# Schizosaccharomyces pombe SPAC3A12.02 (Putative inorganic pyrophosphatase C3A12.02) [P87118]

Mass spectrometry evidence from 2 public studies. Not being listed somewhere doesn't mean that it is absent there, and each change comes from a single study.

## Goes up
phosphate-free medium for 4 h vs before starvation [Schizosaccharomyces pombe whole-cell lysates]: 1.3×
phosphate-free medium for 8 h vs before starvation [Schizosaccharomyces pombe whole-cell lysates]: 1.5×
phosphate-free medium for 12 h vs before starvation [Schizosaccharomyces pombe whole-cell lysates]: 1.7×
phosphate-free medium for 24 h vs before starvation [Schizosaccharomyces pombe whole-cell lysates]: 1.9×

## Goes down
phosphate starvation for 12 h vs phosphate-replete medium [culture medium of Schizosaccharomyces pombe cells grown in defined synthetic medium for 12 h]: 2.4× (n=3)